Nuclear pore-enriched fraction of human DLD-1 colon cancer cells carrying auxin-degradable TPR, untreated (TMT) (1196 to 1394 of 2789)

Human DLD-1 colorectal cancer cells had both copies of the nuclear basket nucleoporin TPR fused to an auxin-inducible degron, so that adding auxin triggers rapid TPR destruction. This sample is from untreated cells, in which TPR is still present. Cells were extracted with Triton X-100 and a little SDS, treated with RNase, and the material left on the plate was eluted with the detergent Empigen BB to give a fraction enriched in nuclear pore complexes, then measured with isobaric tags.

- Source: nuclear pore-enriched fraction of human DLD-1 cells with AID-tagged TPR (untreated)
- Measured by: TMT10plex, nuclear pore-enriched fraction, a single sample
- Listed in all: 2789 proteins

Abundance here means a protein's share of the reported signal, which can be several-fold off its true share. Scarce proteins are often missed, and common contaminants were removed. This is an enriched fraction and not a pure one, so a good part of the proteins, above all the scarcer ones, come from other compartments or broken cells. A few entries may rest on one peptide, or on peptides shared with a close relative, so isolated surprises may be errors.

Rank,Gene,Protein,Amount (ppm),Known location
1196,INTS3,Integrator complex subunit 3,96,nucleus and cytoplasm
1197,KPNA2,Importin subunit alpha-1,96,cytoplasm and nucleus
1198,PDS5A,Sister chromatid cohesion protein PDS5 homolog A,96,nucleus
1199,YEATS4,YEATS domain-containing protein 4,96,nucleus
1200,SRSF2,Serine/arginine-rich splicing factor 2,96,nucleus and nucleoplasm
1201,ITGB5,Integrin beta-5,95,cell membrane
1202,HMGA1,High mobility group protein HMG-I/HMG-Y,95,nucleus and chromosome
1203,DTX3L,E3 ubiquitin-protein ligase DTX3L,95,cytoplasm and nucleus
1204,GNL2,Nucleolar GTP-binding protein 2,95,nucleus and nucleolus
1205,RPL18,Large ribosomal subunit protein eL18,95,cytoplasm and cytosol
1206,NFIB,Nuclear factor 1 B-type,95,nucleus
1207,WDR20,WD repeat-containing protein 20,95,cytoplasm and nucleus
1208,UPF1,Regulator of nonsense transcripts 1,95,cytoplasm and p-body
1209,LDHA,L-lactate dehydrogenase A chain,95,cytoplasm
1210,SAP30BP,SAP30-binding protein,95,nucleus
1211,CLASRP,CLK4-associating serine/arginine rich protein,95,nucleus
1212,DARS2,"Aspartate--tRNA ligase, mitochondrial",94,mitochondrion
1213,DDB2,DNA damage-binding protein 2,94,nucleus and chromosome
1214,CCT3,T-complex protein 1 subunit gamma,94,cytoplasm
1215,MBD2,Methyl-CpG-binding domain protein 2,94,nucleus and chromosome
1216,RPA2,Replication protein A 32 kDa subunit,94,nucleus and pml body
1217,LARS1,"Leucine--tRNA ligase, cytoplasmic",93,cytoplasm
1218,F11R,Junctional adhesion molecule A,93,cell junction and tight junction
1219,NPM3,Nucleoplasmin-3,93,nucleus and nucleolus
1220,CPVL,Probable serine carboxypeptidase CPVL,93,
1221,SNRPB,Small nuclear ribonucleoprotein-associated proteins B and B',93,cytoplasm and cytosol
1222,ABCC4,ATP-binding cassette sub-family C member 4,92,basolateral cell membrane and apical cell membrane
1223,CCN2,CCN family member 2,92,secreted and extracellular space
1224,PYM1,Partner of Y14 and mago,92,cytoplasm and nucleus
1225,HMG20A,High mobility group protein 20A,92,nucleus
1226,PHRF1,PHD and RING finger domain-containing protein 1,91,
1227,CCNK,Cyclin-K,91,nucleus
1228,DLD,"Dihydrolipoyl dehydrogenase, mitochondrial",91,mitochondrion and nucleus
1229,G3BP1,Ras GTPase-activating protein-binding protein 1,91,cytoplasm and cytosol
1230,CROCC,Rootletin,91,cytoplasm and cytoskeleton
1231,NSMCE4A,Non-structural maintenance of chromosomes element 4 homolog A,90,nucleus and chromosome
1232,SLC25A5,ADP/ATP translocase 2,90,mitochondrion and membrane
1233,CIZ1,Cip1-interacting zinc finger protein,90,nucleus
1234,RPS28,Small ribosomal subunit protein eS28,90,cytoplasm and cytosol
1235,CCDC47,PAT complex subunit CCDC47,90,endoplasmic reticulum and rough endoplasmic reticulum membrane
1236,LSG1,Large subunit GTPase 1 homolog,89,cytoplasm and endoplasmic reticulum
1237,KIF14,Kinesin-like protein KIF14,89,nucleus and cytoplasm
1238,RPL7A,Large ribosomal subunit protein eL8,89,cytoplasm
1239,VAPB,Vesicle-associated membrane protein-associated protein B/C,89,endoplasmic reticulum
1240,CDKN2AIP,CDKN2A-interacting protein,88,nucleus and nucleoplasm
1241,MSL1,Male-specific lethal 1 homolog,88,nucleus and nucleoplasm
1242,GSK3B,Glycogen synthase kinase-3 beta,88,cytoplasm and nucleus
1243,H1-5,Histone H1.5,88,nucleus and chromosome
1244,WAPL,Wings apart-like protein homolog,88,nucleus and chromosome
1245,GNB1,Guanine nucleotide-binding protein G(I)/G(S)/G(T) subunit beta-1,88,
1246,CMSS1,Protein CMSS1,87,
1247,MED8,Mediator of RNA polymerase II transcription subunit 8,87,nucleus
1248,LRRFIP1,Leucine-rich repeat flightless-interacting protein 1,87,nucleus and cytoplasm
1249,CUSTOS,Protein CUSTOS,87,nucleus
1250,ACTR3B,Actin-related protein 3B,87,cytoplasm and cytoskeleton
1251,SUPT4H1,Transcription elongation factor SPT4,87,nucleus
1252,EML3,Echinoderm microtubule-associated protein-like 3,87,cytoplasm and cytoskeleton
1253,WDR74,WD repeat-containing protein 74,87,nucleus and nucleolus
1254,ROCK2,Rho-associated protein kinase 2,87,cytoplasm and cell membrane
1255,CCN1,CCN family member 1,87,secreted
1256,KIDINS220,Kinase D-interacting substrate of 220 kDa,86,membrane and late endosome
1257,CUTC,Copper homeostasis protein cutC homolog,86,cytoplasm and nucleus
1258,HMGXB4,HMG domain-containing protein 4,86,nucleus
1259,EPHA2,Ephrin type-A receptor 2,86,cell membrane and cell projection
1260,MLF2,Myeloid leukemia factor 2,86,cytoplasm and nucleus
1261,SH3BP4,SH3 domain-binding protein 4,86,membrane and clathrin-coated pit
1262,HSPH1,Heat shock protein 105 kDa,86,cytoplasm
1263,CAD,Multifunctional protein CAD,86,cytoplasm and nucleus
1264,FARSA,Phenylalanine--tRNA ligase alpha subunit,86,cytoplasm
1265,ALKBH5,RNA demethylase ALKBH5,86,nucleus
1266,NDUFV1,"NADH dehydrogenase [ubiquinone] flavoprotein 1, mitochondrial",85,mitochondrion
1267,SRP9,Signal recognition particle 9 kDa protein,85,cytoplasm
1268,EXPH5,Exophilin-5,85,
1269,SENP1,Sentrin-specific protease 1,85,nucleus and cytoplasm
1270,TPI1,Triosephosphate isomerase,85,cytoplasm
1271,PRC1,Protein regulator of cytokinesis 1,85,nucleus and cytoplasm
1272,NCKAP1,Nck-associated protein 1,85,cell membrane and cell projection
1273,NOP10,H/ACA ribonucleoprotein complex subunit 3,85,nucleus and nucleolus
1274,LMAN1,Protein ERGIC-53,85,endoplasmic reticulum and Golgi
1275,ARPC4,Actin-related protein 2/3 complex subunit 4,85,cytoplasm and cytoskeleton
1276,SIN3B,Paired amphipathic helix protein Sin3b,85,nucleus
1277,CCNB1,G2/mitotic-specific cyclin-B1,84,cytoplasm and nucleus
1278,OGDH,2-oxoglutarate dehydrogenase complex component E1,84,mitochondrion and nucleus
1279,RNGTT,mRNA-capping enzyme,84,nucleus
1280,TRA2A,Transformer-2 protein homolog alpha,84,nucleus
1281,PTBP3,Polypyrimidine tract-binding protein 3,84,
1282,WDR46,WD repeat-containing protein 46,84,nucleus and nucleolus
1283,EIF3D,Eukaryotic translation initiation factor 3 subunit D,84,cytoplasm
1284,LRRFIP2,Leucine-rich repeat flightless-interacting protein 2,84,
1285,PAICS,Bifunctional phosphoribosylaminoimidazole carboxylase/phosphoribosylaminoimidazole succinocarboxamide synthetase,84,
1286,KLC2,Kinesin light chain 2,84,cytoplasm and cytoskeleton
1287,MAD1L1,Mitotic spindle assembly checkpoint protein MAD1,84,nucleus and chromosome
1288,TIMP3,Metalloproteinase inhibitor 3,84,secreted and extracellular space
1289,CCT2,T-complex protein 1 subunit beta,84,cytoplasm
1290,NHP2,H/ACA ribonucleoprotein complex subunit 2,83,nucleus and nucleolus
1291,RPLP1,Large ribosomal subunit protein P1,83,
1292,LENG8,Leukocyte receptor cluster member 8,83,
1293,XAB2,Pre-mRNA-splicing factor SYF1,83,nucleus
1294,RRP7A,Ribosomal RNA-processing protein 7 homolog A,83,nucleus and nucleolus
1295,ZHX2,Zinc fingers and homeoboxes protein 2,83,nucleus
1296,TBC1D10B,TBC1 domain family member 10B,83,cytoplasm and cell membrane
1297,HNRNPUL2,Heterogeneous nuclear ribonucleoprotein U-like protein 2,83,nucleus
1298,WDR55,WD repeat-containing protein 55,83,nucleus and nucleolus
1299,CKAP2,Cytoskeleton-associated protein 2,83,cytoplasm and cytoskeleton
1300,SIRT6,NAD-dependent protein deacylase sirtuin-6,83,nucleus and chromosome
1301,CHID1,Chitinase domain-containing protein 1,82,secreted and lysosome
1302,CLEC3B,Tetranectin,82,secreted
1303,NCOR2,Nuclear receptor corepressor 2,82,nucleus
1304,DIS3,Exosome complex exonuclease RRP44,82,cytoplasm and nucleus
1305,PHF10,PHD finger protein 10,82,nucleus
1306,NCAPD2,Condensin complex subunit 1,82,nucleus and cytoplasm
1307,NHSL3,NHS-like protein 3,82,
1308,DHX37,Probable ATP-dependent RNA helicase DHX37,81,nucleus and nucleolus
1309,PDHB,"Pyruvate dehydrogenase E1 component subunit beta, mitochondrial",81,mitochondrion
1310,CEP128,Centrosomal protein of 128 kDa,81,cytoplasm and cytoskeleton
1311,KIF20A,Kinesin-like protein KIF20A,81,Golgi and cytoplasm
1312,KAT5,Histone acetyltransferase KAT5,81,nucleus and chromosome
1313,EIF3C,Eukaryotic translation initiation factor 3 subunit C,81,cytoplasm
1314,TRIM26,Tripartite motif-containing protein 26,81,cytoplasm and nucleus
1315,CAMSAP1,Calmodulin-regulated spectrin-associated protein 1,81,cytoplasm and cytoskeleton
1316,FAM83G,Protein FAM83G,81,cytoplasm and cytosol
1317,EPC1,Enhancer of polycomb homolog 1,81,nucleus and cytoplasm
1318,GPI,Glucose-6-phosphate isomerase,80,cytoplasm and secreted
1319,EHMT1,Histone-lysine N-methyltransferase EHMT1,80,nucleus and chromosome
1320,BUD13,BUD13 homolog,80,nucleus
1321,TAOK1,Serine/threonine-protein kinase TAO1,80,cytoplasm
1322,CENPB,Major centromere autoantigen B,80,nucleus and chromosome
1323,TUFM,"Elongation factor Tu, mitochondrial",80,mitochondrion
1324,SUPT20H,Transcription factor SPT20 homolog,80,nucleus
1325,HADHA,"Trifunctional enzyme subunit alpha, mitochondrial",80,mitochondrion
1326,ZMYND11,Zinc finger MYND domain-containing protein 11,80,nucleus and chromosome
1327,LAS1L,Ribosomal biogenesis protein LAS1L,80,nucleus and nucleolus
1328,ELOC,Elongin-C,80,nucleus
1329,PGAM5,"Serine/threonine-protein phosphatase PGAM5, mitochondrial",80,mitochondrion
1330,INO80C,INO80 complex subunit C,79,nucleus
1331,LZTS2,Leucine zipper putative tumor suppressor 2,79,cytoplasm and cytoskeleton
1332,LARP1,La-related protein 1,79,cytoplasm and cytoplasmic granule
1333,HNRNPUL1,Heterogeneous nuclear ribonucleoprotein U-like protein 1,79,nucleus
1334,PAK1IP1,p21-activated protein kinase-interacting protein 1,79,nucleus and nucleolus
1335,RBM5,RNA-binding protein 5,79,nucleus
1336,VASP,Vasodilator-stimulated phosphoprotein,79,cytoplasm and cytoskeleton
1337,TXN,Thioredoxin,79,nucleus and cytoplasm
1338,WRAP53,Telomerase Cajal body protein 1,79,nucleus and cajal body
1339,PPP1R9A,Neurabin-1,79,cytoplasm and cytoskeleton
1340,PDIA6,Protein disulfide-isomerase A6,79,endoplasmic reticulum and cell membrane
1341,NSF,Vesicle-fusing ATPase,78,cytoplasm
1342,SYTL2,Synaptotagmin-like protein 2,78,cytoplasm and cell membrane
1343,CCAR2,Cell cycle and apoptosis regulator protein 2,78,nucleus and cytoplasm
1344,ERBIN,Erbin,78,cell junction and hemidesmosome
1345,MED26,Mediator of RNA polymerase II transcription subunit 26,78,nucleus
1346,ATF7IP,Activating transcription factor 7-interacting protein 1,78,nucleus
1347,NACA,"Nascent polypeptide-associated complex subunit alpha, muscle-specific form",78,
1348,URB1,Nucleolar pre-ribosomal-associated protein 1,78,nucleus and nucleolus
1349,SNRPD3,Small nuclear ribonucleoprotein Sm D3,77,cytoplasm and cytosol
1350,MEN1,Menin,77,nucleus
1351,SYT7,Synaptotagmin-7,77,cell membrane and presynaptic cell membrane
1352,GANAB,Neutral alpha-glucosidase AB,77,endoplasmic reticulum and Golgi
1353,UTP6,U3 small nucleolar RNA-associated protein 6 homolog,77,nucleus and nucleolus
1354,TRIM2,Tripartite motif-containing protein 2,77,cytoplasm
1355,S100A10,Protein S100-A10,76,
1356,PHGDH,D-3-phosphoglycerate dehydrogenase,76,
1357,SURF6,Surfeit locus protein 6,76,nucleus and nucleoplasm
1358,CYB5R3,NADH-cytochrome b5 reductase 3,76,endoplasmic reticulum and mitochondrion
1359,CD59,CD59 glycoprotein,76,cell membrane and secreted
1360,FAM91A1,Protein FAM91A1,76,Golgi and cytoplasmic vesicle
1361,WDR59,GATOR2 complex protein WDR59,76,lysosome
1362,ZCCHC9,Zinc finger CCHC domain-containing protein 9,76,nucleus and nucleolus
1363,CASK,Peripheral plasma membrane protein CASK,75,nucleus and cytoplasm
1364,TARS1,"Threonine--tRNA ligase 1, cytoplasmic",75,cytoplasm
1365,BRPF3,Bromodomain and PHD finger-containing protein 3,75,nucleus
1366,RPL21,Large ribosomal subunit protein eL21,75,cytoplasm and cytosol
1367,ING3,Inhibitor of growth protein 3,75,nucleus
1368,BACC1,BPTF-associated chromatin complex component 1,75,nucleus
1369,RPL14,Large ribosomal subunit protein eL14,75,cytoplasm
1370,KAT8,Histone acetyltransferase KAT8,75,nucleus and chromosome
1371,PAK4,Serine/threonine-protein kinase PAK 4,75,cytoplasm
1372,COLGALT1,Procollagen galactosyltransferase 1,75,endoplasmic reticulum
1373,VARS1,Valine--tRNA ligase,75,
1374,ABCD3,ATP-binding cassette sub-family D member 3,75,peroxisome
1375,HSPA4,Heat shock 70 kDa protein 4,75,cytoplasm
1376,C2CD5,C2 domain-containing protein 5,75,cytoplasmic vesicle membrane and cytoplasm
1377,HBS1L,HBS1-like protein,75,cytoplasm
1378,DYRK1A,Dual specificity tyrosine-phosphorylation-regulated kinase 1A,75,nucleus
1379,ASAP1,"Arf-GAP with SH3 domain, ANK repeat and PH domain-containing protein 1",74,cytoplasm and membrane
1380,ZDHHC5,Palmitoyltransferase ZDHHC5,74,cell membrane and synapse
1381,ARHGAP5,Rho GTPase-activating protein 5,74,cytoplasm and cell membrane
1382,ING5,Inhibitor of growth protein 5,74,nucleus and chromosome
1383,EHHADH,Peroxisomal bifunctional enzyme,74,peroxisome
1384,DHX30,ATP-dependent RNA helicase DHX30,74,cytoplasm and mitochondrion
1385,SEC16A,Protein transport protein Sec16A,74,endoplasmic reticulum and Golgi
1386,ZBTB33,Transcriptional regulator Kaiso,74,nucleus and cytoplasm
1387,LACTB,"Serine beta-lactamase-like protein LACTB, mitochondrial",74,mitochondrion
1388,SUV39H1,Histone-lysine N-methyltransferase SUV39H1,74,nucleus and nucleoplasm
1389,PLOD3,Multifunctional procollagen lysine hydroxylase and glycosyltransferase LH3,74,rough endoplasmic reticulum and endoplasmic reticulum
1390,NXT1,NTF2-related export protein 1,73,nucleus and cytoplasm
1391,TLN1,Talin-1,73,cell projection and ruffle membrane
1392,PPP1CA,Serine/threonine-protein phosphatase PP1-alpha catalytic subunit,73,cytoplasm and nucleus
1393,AAK1,AP2-associated protein kinase 1,73,cell membrane and membrane
1394,MSH3,DNA mismatch repair protein Msh3,73,